Phospho-STAT3 (Y705) interactome in human Th17 cells treated with control siRNA

Human primary CD4+ T cells were transfected with a scrambled control siRNA and differentiated in culture into IL-17-producing Th17 cells. STAT3, phosphorylated on tyrosine 705 by cytokine-activated JAK kinases, drives Th17 differentiation. Proteins were immunoprecipitated with a phospho-STAT3 (Y705) antibody and compared with a matched IgG control pull-down to find proteins that co-purify with activated STAT3. The study asks how the phosphatase inhibitor CIP2A shapes this complex, and this is the control-siRNA baseline.

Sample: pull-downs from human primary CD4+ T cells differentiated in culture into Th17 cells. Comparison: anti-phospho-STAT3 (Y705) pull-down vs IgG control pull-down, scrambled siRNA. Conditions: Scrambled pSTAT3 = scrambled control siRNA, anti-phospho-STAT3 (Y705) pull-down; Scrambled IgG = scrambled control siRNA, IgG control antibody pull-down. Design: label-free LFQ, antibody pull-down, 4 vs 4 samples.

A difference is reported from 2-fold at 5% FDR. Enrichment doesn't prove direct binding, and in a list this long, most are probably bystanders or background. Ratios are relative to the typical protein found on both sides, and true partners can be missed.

Of 375 proteins tested, 178 were enriched.

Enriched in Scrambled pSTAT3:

| symbol | accession | name | fold | consistent replicates | q |
| --- | --- | --- | --- | --- | --- |
| PLEC | Q15149 | Plectin | 2000-fold | 4/4 | 8e-05 |
| FLNA | P21333 | Filamin-A | 1700-fold | 4/4 | 8e-05 |
| STAT3 | P40763 | Signal transducer and activator of transcription 3 | 380-fold | 4/4 | 0.0001 |
| TUBA1B | P68363 | Tubulin alpha-1B chain | 320-fold | 4/4 | 2e-06 |
| TUBB4B/TUBB4A | P68371 | Tubulin beta-4B chain | 220-fold | 4/4 | 2e-05 |
| LSP1 | P33241 | Lymphocyte-specific protein 1 | 180-fold | 4/4 | 0.0006 |
| MYO18A | Q92614 | Unconventional myosin-XVIIIa | 150-fold | 4/4 | 0.0004 |
| SPTBN1 | Q01082 | Spectrin beta chain, non-erythrocytic 1 | 140-fold | 4/4 | 0.001 |
| MYO1G | B0I1T2 | Unconventional myosin-Ig | 77-fold | 4/4 | 0.01 |
| SPTAN1 | Q13813 | Spectrin alpha chain, non-erythrocytic 1 | 77-fold | 4/4 | 0.005 |
| HLA-A | P04439 | HLA class I histocompatibility antigen, A alpha chain | 76-fold | 2/2 | 0.002 |
| ATAD3A | Q9NVI7 | ATPase family AAA domain-containing protein 3A | 71-fold | 4/4 | 0.0005 |
| TUBB | P07437 | Tubulin beta chain | 70-fold | 4/4 | 0.0004 |
| TCOF1 | Q13428 | Treacle protein | 67-fold | 2/2 | 0.0007 |
| CALM1 | P62158 | Calmodulin | 54-fold | 4/4 | 0.0001 |
| ARPC1B | O15143 | Actin-related protein 2/3 complex subunit 1B | 44-fold | 2/2 | 0.005 |
| HCLS1 | P14317 | Hematopoietic lineage cell-specific protein | 41-fold | 2/2 | 0.001 |
| SLC25A5 | P05141 | ADP/ATP translocase 2 | 40-fold | 4/4 | 7e-05 |
| RPS2 | P15880 | Small ribosomal subunit protein uS5 | 36-fold | 4/4 | 0.0001 |
| TMOD3 | Q9NYL9 | Tropomodulin-3 | 33-fold | 4/4 | 0.0004 |
| LIMA1 | Q9UHB6 | LIM domain and actin-binding protein 1 | 29-fold | 4/4 | 0.0003 |
| CAPZB | P47756 | F-actin-capping protein subunit beta | 27-fold | 4/4 | 0.004 |
| CAPZA1 | P52907 | F-actin-capping protein subunit alpha-1 | 26-fold | 4/4 | 0.0001 |
| SRSF7 | Q16629 | Serine/arginine-rich splicing factor 7 | 25-fold | 2/2 | 0.03 |
| MYO5A | Q9Y4I1 | Unconventional myosin-Va | 24-fold | 4/4 | 0.03 |
| NCL | P19338 | Nucleolin | 24-fold | 4/4 | 0.001 |
| MYO1B | O43795 | Unconventional myosin-Ib | 22-fold | 4/4 | 0.002 |
| PABPC1 | P11940 | Polyadenylate-binding protein 1 | 18-fold | 4/4 | 0.0001 |
| EEF1A1P5/EEF1A1 | Q5VTE0 | Putative elongation factor 1-alpha-like 3 | 16-fold | 4/4 | 0.0001 |
| CD3E | P07766 | T-cell surface glycoprotein CD3 epsilon chain | 16-fold | 4/4 | 0.008 |
| ACTG1 | P63261 | Actin, cytoplasmic 2 | 15-fold | 4/4 | 0.0003 |
| HNRNPM | P52272 | Heterogeneous nuclear ribonucleoprotein M | 15-fold | 4/4 | 0.002 |
| SQSTM1 | Q13501 | Sequestosome-1 | 14-fold | 2/2 | 0.002 |
| ACTC1/ACTA2/ACTA1/… | P68032 | Actin, alpha cardiac muscle 1 | 13-fold | 4/4 | 0.0007 |
| ACTR3 | P61158 | Actin-related protein 3 | 13-fold | 4/4 | 0.0005 |
| RPS12 | P25398 | Small ribosomal subunit protein eS12 | 12-fold | 4/4 | 0.0003 |
| NPM1 | P06748 | Nucleophosmin | 12-fold | 4/4 | 0.0005 |
| HNRNPA1/HNRNPA1L2 | P09651 | Heterogeneous nuclear ribonucleoprotein A1 | 11-fold | 2/2 | 0.01 |
| PCM1 | Q15154 | Pericentriolar material 1 protein | 11-fold | 2/2 | 0.003 |
| VIM | P08670 | Vimentin | 10-fold | 4/4 | 0.006 |
| RPA1 | P27694 | Replication protein A 70 kDa DNA-binding subunit | 10-fold | 2/2 | 0.004 |
| RPL18A | Q02543 | Large ribosomal subunit protein eL20 | 9.9-fold | 4/4 | 0.02 |
| ATP5F1A | P25705 | ATP synthase F(1) complex subunit alpha, mitochondrial | 9.4-fold | 4/4 | 0.01 |
| CD3G | P09693 | T-cell surface glycoprotein CD3 gamma chain | 8.9-fold | 2/2 | 0.004 |
| TAPBP | O15533 | Tapasin | 8.8-fold | 2/2 | 0.006 |
| RPS9 | P46781 | Small ribosomal subunit protein uS4 | 8.4-fold | 4/4 | 0.003 |
| DDX5 | P17844 | Probable ATP-dependent RNA helicase DDX5 | 8.2-fold | 4/4 | 0.001 |
| HSPA5 | P11021 | Endoplasmic reticulum chaperone BiP | 8.2-fold | 4/4 | 0.0009 |
| RPL10A | P62906 | Large ribosomal subunit protein uL1 | 8-fold | 2/2 | 0.005 |
| CD3D | P04234 | T-cell surface glycoprotein CD3 delta chain | 7.3-fold | 2/2 | 0.006 |
| SLC25A3 | Q00325 | Solute carrier family 25 member 3 | 6.8-fold | 4/4 | 0.0006 |
| RAC2 | P15153 | Ras-related C3 botulinum toxin substrate 2 | 6.4-fold | 2/2 | 0.006 |
| XRCC6 | P12956 | X-ray repair cross-complementing protein 6 | 6-fold | 2/2 | 0.006 |
| MYH10 | P35580 | Myosin-10 | 5.8-fold | 4/4 | 0.04 |
| CYC1 | P08574 | Cytochrome c1, heme protein, mitochondrial | 5.7-fold | 2/2 | 0.007 |
| HNRNPH1 | P31943 | Heterogeneous nuclear ribonucleoprotein H | 5.4-fold | 2/2 | 0.01 |
| RPL27 | P61353 | Large ribosomal subunit protein eL27 | 4.8-fold | 4/4 | 0.005 |
| HNRNPC/HNRNPCL4/HNRNPCL1/… | P07910 | Heterogeneous nuclear ribonucleoproteins C1/C2 | 4.7-fold | 4/4 | 0.02 |
| PRDX1 | Q06830 | Peroxiredoxin-1 | 4.4-fold | 4/4 | 0.001 |
| RPL14 | P50914 | Large ribosomal subunit protein eL14 | 4.4-fold | 4/4 | 0.005 |
| HNRNPA2B1 | P22626 | Heterogeneous nuclear ribonucleoproteins A2/B1 | 4.4-fold | 2/2 | 0.02 |
| CD28 | P10747 | T-cell-specific surface glycoprotein CD28 | 4.3-fold | 4/4 | 0.003 |
| DDX3X/DDX3Y | O00571 | ATP-dependent RNA helicase DDX3X | 3.7-fold | 4/4 | 0.005 |
| RPL12 | P30050 | Large ribosomal subunit protein uL11 | 3.5-fold | 4/4 | 0.005 |
| GAPDH | P04406 | Glyceraldehyde-3-phosphate dehydrogenase | 3.2-fold | 4/4 | 0.007 |
| HSPA8 | P11142 | Heat shock cognate 71 kDa protein | 2.9-fold | 4/4 | 0.02 |
| RRP7A/RRP7BP | Q9Y3A4 | Ribosomal RNA-processing protein 7 homolog A | 2.9-fold | 2/2 | 0.03 |
| SRRM2 | Q9UQ35 | Serine/arginine repetitive matrix protein 2 | 2.8-fold | 2/2 | 0.03 |
| IQGAP1 | P46940 | Ras GTPase-activating-like protein IQGAP1 | 2.4-fold | 4/4 | 0.02 |
| HSPA9 | P38646 | Stress-70 protein, mitochondrial | 2.2-fold | 4/4 | 0.04 |

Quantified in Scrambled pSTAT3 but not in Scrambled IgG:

| symbol | protein id | protein | replicates detected |
| --- | --- | --- | --- |
| PPP1R18 | Q6NYC8 | Phostensin | 4/4 |
| KPNB1 | Q14974 | Importin subunit beta-1 | 4/4 |
| LCP1 | P13796 | Plastin-2 | 4/4 |
| HSPD1 | P10809 | 60 kDa heat shock protein, mitochondrial | 4/4 |
| EFHD2 | Q96C19 | EF-hand domain-containing protein D2 | 4/4 |
| CORO1A | P31146 | Coronin-1A | 4/4 |
| SRSF1 | Q07955 | Serine/arginine-rich splicing factor 1 | 4/4 |
| TMPO | P42167 | Lamina-associated polypeptide 2, isoforms beta/gamma | 4/4 |
| DDX20 | Q9UHI6 | Probable ATP-dependent RNA helicase DDX20 | 4/4 |
| ATP5F1B | P06576 | ATP synthase F(1) complex subunit beta, mitochondrial | 4/4 |
| HNRNPK | P61978 | Heterogeneous nuclear ribonucleoprotein K | 4/4 |
| LAPTM5 | Q13571 | Lysosomal-associated transmembrane protein 5 | 4/4 |
| LRCH4 | O75427 | Leucine-rich repeat and calponin homology domain-containing protein 4 | 4/4 |
| LCK | P06239 | Tyrosine-protein kinase Lck | 4/4 |
| STAT1 | P42224 | Signal transducer and activator of transcription 1-alpha/beta | 4/4 |
| PCBP1 | Q15365 | Poly(rC)-binding protein 1 | 4/4 |
| GIMAP8 | Q8ND71 | GTPase IMAP family member 8 | 4/4 |
| TUFM | P49411 | Elongation factor Tu, mitochondrial | 4/4 |
| CSK | P41240 | Tyrosine-protein kinase CSK | 4/4 |
| PPP1CB | P62140 | Serine/threonine-protein phosphatase PP1-beta catalytic subunit | 4/4 |
| DBN1 | Q16643 | Drebrin | 4/4 |
| PTPRC | P08575 | Receptor-type tyrosine-protein phosphatase C | 4/4 |
| PALM2AKAP2 | Q9Y2D5 | PALM2-AKAP2 fusion protein | 4/4 |
| ADD1 | P35611 | Alpha-adducin | 4/4 |
| EVL | Q9UI08 | Ena/VASP-like protein | 4/4 |
| CLTC | Q00610 | Clathrin heavy chain 1 | 4/4 |
| SLC25A6/SLC25A4 | P12236 | ADP/ATP translocase 3 | 4/4 |
| SQOR | Q9Y6N5 | Sulfide:quinone oxidoreductase, mitochondrial | 4/4 |
| SYNCRIP | O60506 | Heterogeneous nuclear ribonucleoprotein Q | 4/4 |
| LUZP1 | Q86V48 | Leucine zipper protein 1 | 4/4 |
| HSP90AA1 | P07900 | Heat shock protein HSP 90-alpha | 4/4 |
| HLA-B | P01889 | HLA class I histocompatibility antigen, B alpha chain | 4/4 |
| PPP1R9B | Q96SB3 | Neurabin-2 | 4/4 |
| RPL36 | Q9Y3U8 | Large ribosomal subunit protein eL36 | 4/4 |
| IL16 | Q14005 | Pro-interleukin-16 | 4/4 |
| ATAD3B | Q5T9A4 | ATPase family AAA domain-containing protein 3B | 4/4 |
| TUBA1C | Q9BQE3 | Tubulin alpha-1C chain | 4/4 |
| IMPDH2 | P12268 | Inosine-5'-monophosphate dehydrogenase 2 | 4/4 |
| LMNB1 | P20700 | Lamin-B1 | 4/4 |
| RUNX1 | Q01196 | Runt-related transcription factor 1 | 4/4 |
| PRKDC | P78527 | DNA-dependent protein kinase catalytic subunit | 4/4 |
| PUF60 | Q9UHX1 | Poly(U)-binding-splicing factor PUF60 | 4/4 |
| NAP1L1 | P55209 | Nucleosome assembly protein 1-like 1 | 4/4 |
| ARHGAP45 | Q92619 | Rho GTPase-activating protein 45 | 4/4 |
| DNAJA1 | P31689 | DnaJ homolog subfamily A member 1 | 4/4 |
| UNC45A | Q9H3U1 | Protein unc-45 homolog A | 4/4 |
| DHX9 | Q08211 | ATP-dependent RNA helicase A | 4/4 |
| HNRNPD | Q14103 | Heterogeneous nuclear ribonucleoprotein D0 | 4/4 |
| CAMK2D | Q13557 | Calcium/calmodulin-dependent protein kinase type II subunit delta | 4/4 |
| GNB2/GNB4 | P62879 | Guanine nucleotide-binding protein G(I)/G(S)/G(T) subunit beta-2 | 4/4 |
| TFRC | P02786 | Transferrin receptor protein 1 | 4/4 |
| TMOD2 | Q9NZR1 | Tropomodulin-2 | 4/4 |
| TUBA4A | P68366 | Tubulin alpha-4A chain | 4/4 |
| RNF213 | Q63HN8 | E3 ubiquitin-protein ligase RNF213 | 4/4 |
| ARPC5 | O15511 | Actin-related protein 2/3 complex subunit 5 | 4/4 |
| PDIA3 | P30101 | Protein disulfide-isomerase A3 | 4/4 |
| EEF1G | P26641 | Elongation factor 1-gamma | 4/4 |
| IKZF1 | Q13422 | DNA-binding protein Ikaros | 4/4 |
| SRSF6 | Q13247 | Serine/arginine-rich splicing factor 6 | 4/4 |
| CARMIL2 | Q6F5E8 | Capping protein, Arp2/3 and myosin-I linker protein 2 | 4/4 |
| FXR1 | P51114 | RNA-binding protein FXR1 | 4/4 |
| CDK1 | P06493 | Cyclin-dependent kinase 1 | 4/4 |
| SF3B3 | Q15393 | Splicing factor 3B subunit 3 | 4/4 |
| ERH | P84090 | Enhancer of rudimentary homolog | 4/4 |
| PCBP2/PCBP3 | Q15366 | Poly(rC)-binding protein 2 | 4/4 |
| DNAJA2 | O60884 | DnaJ homolog subfamily A member 2 | 4/4 |
| ARL6IP4 | Q66PJ3 | ADP-ribosylation factor-like protein 6-interacting protein 4 | 4/4 |
| SRSF2 | Q01130 | Serine/arginine-rich splicing factor 2 | 4/4 |
| LRCH3 | Q96II8 | DISP complex protein LRCH3 | 4/4 |
| CCT2 | P78371 | T-complex protein 1 subunit beta | 4/4 |
| GNB1 | P62873 | Guanine nucleotide-binding protein G(I)/G(S)/G(T) subunit beta-1 | 4/4 |
| DYNLL1 | P63167 | Dynein light chain 1, cytoplasmic | 4/4 |
| CCT8 | P50990 | T-complex protein 1 subunit theta | 4/4 |
| HNRNPL | P14866 | Heterogeneous nuclear ribonucleoprotein L | 4/4 |
| EEF1D | P29692 | Elongation factor 1-delta | 4/4 |
| PABPC4 | Q13310 | Polyadenylate-binding protein 4 | 4/4 |
| CD5 | P06127 | T-cell surface glycoprotein CD5 | 4/4 |
| LRRFIP2 | Q9Y608 | Leucine-rich repeat flightless-interacting protein 2 | 4/4 |
| EDC4 | Q6P2E9 | Enhancer of mRNA-decapping protein 4 | 4/4 |
| PHGDH | O43175 | D-3-phosphoglycerate dehydrogenase | 4/4 |
| MSH6 | P52701 | DNA mismatch repair protein Msh6 | 4/4 |
| PFN1 | P07737 | Profilin-1 | 4/4 |
| GNAI3 | P08754 | Guanine nucleotide-binding protein G(i) subunit alpha-3 | 4/4 |
| PNN | Q9H307 | Pinin | 4/4 |
| IPO7 | O95373 | Importin-7 | 4/4 |
| RFLNB | Q8N5W9 | Refilin-B | 4/4 |
| DDX1 | Q92499 | ATP-dependent RNA helicase DDX1 | 4/4 |
| RPLP1 | P05386 | Large ribosomal subunit protein P1 | 4/4 |
| MATR3 | P43243 | Matrin-3 | 4/4 |
| CCT5 | P48643 | T-complex protein 1 subunit epsilon | 4/4 |
| LRCH1 | Q9Y2L9 | Leucine-rich repeat and calponin homology domain-containing protein 1 | 4/4 |
| IDH2 | P48735 | Isocitrate dehydrogenase [NADP], mitochondrial | 4/4 |
| ILF2 | Q12905 | Interleukin enhancer-binding factor 2 | 4/4 |
| EIF4A1 | P60842 | Eukaryotic initiation factor 4A-I | 4/4 |
| PTBP1 | P26599 | Polypyrimidine tract-binding protein 1 | 4/4 |
| ILF3 | Q12906 | Interleukin enhancer-binding factor 3 | 4/4 |
| ARHGEF1 | Q92888 | Rho guanine nucleotide exchange factor 1 | 4/4 |
| HNRNPA0 | Q13151 | Heterogeneous nuclear ribonucleoprotein A0 | 4/4 |
| RPA3 | P35244 | Replication protein A 14 kDa subunit | 4/4 |
| SF3B2 | Q13435 | Splicing factor 3B subunit 2 | 4/4 |
| EMD | P50402 | Emerin | 4/4 |
| DYNC1H1 | Q14204 | Cytoplasmic dynein 1 heavy chain 1 | 4/4 |
| MYL6B | P14649 | Myosin light chain 6B | 4/4 |
| SNU13 | P55769 | NHP2-like protein 1 | 4/4 |
| CCT6A | P40227 | T-complex protein 1 subunit zeta | 4/4 |
| ACTN1 | P12814 | Alpha-actinin-1 | 4/4 |
| RBM25 | P49756 | RNA-binding protein 25 | 4/4 |
| CLNS1A | P54105 | Methylosome subunit pICln | 4/4 |

STAT3 itself is among the most enriched proteins, which confirms that the bait was captured. Much of the list is cytoskeletal: plectin, filamin A, spectrins, tubulins, unconventional myosins and actin-capping proteins. Such abundant structural proteins often bind beads and antibodies nonspecifically, so their enrichment over IgG is not proof of a direct interaction with STAT3.